## Wild-type baker's yeast on glycerol after 4 hours at 37 °C compared with 25 °C

Wild-type BY4741 yeast grown in glycerol medium at 25 °C were shifted to 37 °C for 4 hours, a mild heat stress, and compared with cultures kept at 25 °C. Glycerol is a non-fermentable carbon source, so these cells rely on respiration. The medium also held a small amount of sucrose.

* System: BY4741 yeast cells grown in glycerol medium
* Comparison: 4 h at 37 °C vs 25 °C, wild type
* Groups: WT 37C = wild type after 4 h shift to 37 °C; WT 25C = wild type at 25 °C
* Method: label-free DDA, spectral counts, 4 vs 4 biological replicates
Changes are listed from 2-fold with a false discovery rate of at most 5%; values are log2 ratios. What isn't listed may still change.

Of 1879 proteins tested, 22 were higher and 6 lower in “WT 37C” than in “WT 25C”.

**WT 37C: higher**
* SIP18 [P50263] [+4.5, 4/4 agree]
* CIT3 [P43635] [+4.3, 4/4 agree]
* POT1 [P27796] [+3.8, 4/4 agree]
* YNL195C [P40168] [+3.6, 4/4 agree]
* FOX2 [Q02207] [+3.6, 4/4 agree]
* SPS19 [P32573] [+3.3, 4/4 agree]
* NET1 [P47035] [+3.0, 4/4 agree]
* CYB2 [P00175] [+2.7, 4/4 agree]
* ACS1 [Q01574] [+2.7, 4/4 agree]
* SSE2 [P32590] [+2.1, 4/4 agree]
* CTA1 [P15202] [+1.7, 4/4 agree]
* PDH1 [Q12428] [+1.7, 4/4 agree]
* HSP26 [P15992] [+1.5, 4/4 agree]
* TMA10 [Q06177] [+1.4, 4/4 agree]
* TKL2 [P33315] [+1.4, 4/4 agree]
* TDH1 [P00360] [+1.3, 4/4 agree]
* ADH2 [P00331] [+1.2, 4/4 agree]
* ENO1 [P00924] [+1.1, 4/4 agree]

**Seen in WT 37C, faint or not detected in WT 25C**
* FDH2/YPL276W/FDH1 [P0CF35] [4/4 replicates]
* SSA3 [P09435] [4/4 replicates]
* ICL2 [Q12031] [4/4 replicates]
* ZPS1 [Q12512] [4/4 replicates]

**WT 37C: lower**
* SCP1 [Q08873] [-2.9, 4/4 agree]
* NDE1/NDE2 [P40215] [-2.5, 4/4 agree]
* HEM1 [P09950] [-1.7, 4/4 agree]
* DBP2 [P24783] [-1.6, 4/4 agree]
* YEF3 [P16521] [-1.4, 4/4 agree]

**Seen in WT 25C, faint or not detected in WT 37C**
* HXT7/HXT13/HXT16/… [P39004] [4/4 replicates]

Heat shock proteins (HSP26, SSA3, SSE2) and stress-responsive proteins such as SIP18, TDH1 and catalase A rise, together with peroxisomal fatty acid beta-oxidation enzymes (POT1, FOX2, SPS19) and glucose-repressed enzymes such as ADH2, ACS1 and CIT3. Because the shifted cultures also grew 4 hours longer, some of these changes may reflect depletion of the small amount of sugar in the medium rather than temperature alone.